**Mus musculus Mreg – Melanoregulin**

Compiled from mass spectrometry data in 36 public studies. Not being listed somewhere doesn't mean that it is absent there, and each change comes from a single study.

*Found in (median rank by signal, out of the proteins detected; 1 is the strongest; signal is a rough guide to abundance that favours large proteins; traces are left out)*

pluripotent stem cells  rank 220 of 7000 (1 study)
CGR8 cells  rank 1100 of 6000 (1 study)
mini-oocytes  rank 1400 of 6000 (1 study)
embryonic stem cells  rank 2700 of 6400 (11 studies, middle half 2100 to 3300)
soleus muscle  rank 2400 of 4700 (2 studies, 2300 to 2600)
thymus  rank 4000 of 7900 (2 studies, 3500 to 4500)
gastruloids  rank 3300 of 5000 (1 study)
round spermatids  rank 4300 of 7000 (1 study)
B cells  rank 4500 of 7500 (1 study)
BV-2 cells  rank 5500 of 8100 (1 study)
spinal cord macrophages  rank 5600 of 8400 (1 study)

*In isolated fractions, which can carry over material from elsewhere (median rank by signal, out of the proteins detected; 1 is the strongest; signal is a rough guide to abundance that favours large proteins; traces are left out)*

B16-F1 cells, extracellular vesicles  rank 380 of 1500 (1 study)
B16-F1R2 cells, extracellular vesicles  rank 440 of 1500 (1 study)

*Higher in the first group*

primary B cells from mouse lymph nodes, activated in culture; LPS + IL-4 stimulation vs naive: quantified only in LPS + IL-4 (n=3)
primary B cells from mouse lymph nodes; MYCi361 vs untreated, both activated: 1.8-fold (n=3)
primary B cells from mouse lymph nodes; activated vs naive: 82-fold (n=3)
B cells purified from lymph nodes of adult C57BL/6 mice; anti-CD40 (40 h) vs naive: 10-fold (n=3)
B cells purified from lymph nodes of adult C57BL/6 mice; anti-CD40 + IL-4 (40 h) vs naive: 18-fold (n=3)
B cells purified from lymph nodes of adult C57BL/6 mice; anti-IgM (40 h) vs naive: 14-fold (n=3)
B cells purified from lymph nodes of adult C57BL/6 mice; anti-IgM + anti-CD40 (40 h) vs naive: 20-fold (n=3); this study has 2 more such comparisons
mouse E14Tg2a embryonic stem cells; 2iL to serum/LIF for 7 days vs 2iL: quantified only in SL day 7 (n=3)
medium conditioned for 24 h by gonadal white adipose tissue adipocytes from high-fat-diet-fed mice; medium from Atg7 knockout adipocytes vs medium from wild type adipocytes, both on high-fat diet: 2-fold (n=4)
pancreatic islets of female mice; beta-cell Vps41 knockout vs floxed control: 2.8-fold (n=3)
sorted male germ cells from mouse testis; early diplotene vs late pachytene spermatocytes: 7-fold (n=3)

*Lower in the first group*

splenic B cells from Cd23-cre mice activated for 24 h on CD40L-expressing feeder cells with IL-4; Eif4a1 knockout vs wild type: 1.7-fold (n=3)
splenic follicular B cells from mice, sorted and activated in culture with anti-IgM and IL-4 for 24 h; Myc knockout vs control: 1.7-fold (n=3)
mouse embryonic fibroblasts and early iPSC colonies during reprogramming with Yamanaka factors; CYLD-deficient vs wild-type, day 3 of reprogramming: 1.6-fold (n=3)
mouse embryonic stem cells (E14TG2a) differentiated towards epiblast-like cells; 48 h of epiblast-like cell induction vs untreated: 4-fold (n=4)
mouse embryonic stem cells (E14TG2a) differentiated towards epiblast-like cells; 72 h of epiblast-like cell induction vs untreated: 10-fold (n=4)
mouse embryonic stem cell-derived gastruloids; 48 h vs 0 h: 2.1-fold (n=3)
mouse embryonic stem cell-derived gastruloids; 96 h vs 0 h: quantified only in 0 h (n=3)
mouse embryonic stem cell-derived gastruloids; 120 h vs 0 h: quantified only in 0 h (n=3)
liver of mice; CDAHFD vs regular chow: 1.5-fold (n=6)
allograft tumors of mouse melanoma cells grown in C57BL/6 mice; Ndufs4 knockout vs non-targeting control: 1.7-fold (n=4)
sorted male germ cells from mouse testis; round spermatids vs late diplotene spermatocytes: 2.2-fold (n=3)

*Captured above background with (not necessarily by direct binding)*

lysosome immunoprecipitates from liver of adult mice; LysoTag (L+) lysosome IP vs control (L-) IP: 50-fold (n=3)
anti-HA lysosome immunoprecipitates from mouse Neuro-2a neuroblastoma cells; TMEM192-3xHA anti-HA LysoIP vs untagged background, cells without human APOE: 28-fold (n=3)
anti-HA lysosome immunoprecipitates from mouse Neuro-2a neuroblastoma cells; TMEM192-3xHA anti-HA LysoIP vs untagged background, cells expressing human APOE3: 51-fold (n=3)
anti-HA lysosome immunoprecipitates from mouse Neuro-2a neuroblastoma cells; TMEM192-3xHA anti-HA LysoIP vs untagged background, cells expressing human APOE4: 73-fold (n=3)

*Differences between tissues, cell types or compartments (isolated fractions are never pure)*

Mus musculus; cTECs vs mTECs: 1.4-fold higher (n=3)

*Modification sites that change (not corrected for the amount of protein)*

S213 phosphorylation (Q6NVG5): mouse 3T3-L1 adipocytes differentiated in culture; insulin (100 nM, 10 min) vs no insulin, in control cells: 2.3-fold higher (n=6)
S213 phosphorylation (Q6NVG5): mouse 3T3-L1 adipocytes differentiated in culture; TNF vs untreated, both insulin-stimulated: 2.5-fold lower (n=4)